# Homo sapiens SERF1A (Small EDRK-rich factor 1) [O75920]

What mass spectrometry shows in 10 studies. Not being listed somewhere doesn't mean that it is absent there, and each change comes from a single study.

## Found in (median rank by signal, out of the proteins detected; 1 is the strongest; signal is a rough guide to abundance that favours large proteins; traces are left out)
• induced pluripotent stem cells  rank 4700 of 7600 (2 studies, 4300 to 5000)
• SEM cells  rank 4900 of 8100 (1 study)
• HAP1 cells  rank 4700 of 7100 (1 study)
• embryoid bodies  rank 4800 of 7200 (1 study)
• LPS141 cells  rank 5300 of 8200 (1 study)
• NCI-H2030 cells  rank 5300 of 7900 (1 study)
• HEK293 cells  rank 5400 of 7700 (1 study)
• SK-MEL-147 cells  rank 5500 of 8000 (1 study)
• T-REx-293 cells  rank 6200 of 8900 (1 study)

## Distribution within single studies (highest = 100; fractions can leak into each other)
• TANOUE cells 100, PF-382 cells 62, MOLT-4 cells 59, NALL-1 cells 50, down to COG-LL-356h cells 18

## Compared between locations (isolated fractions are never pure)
• nucleus vs cytosol — human neural stem cells — 2.5× higher (n=4)

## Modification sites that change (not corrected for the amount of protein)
• S34 phosphorylation (O75920): 30 min anti-IgM stimulation vs unstimulated, both with DMSO solvent — human BL-2 Burkitt lymphoma cells — 2.2× higher (n=2)
• S34 phosphorylation (O75920): vvDD-IL2 vaccinia virus infection vs mock — human PANC-1 pancreatic carcinoma cells — 1.5× lower (n=4)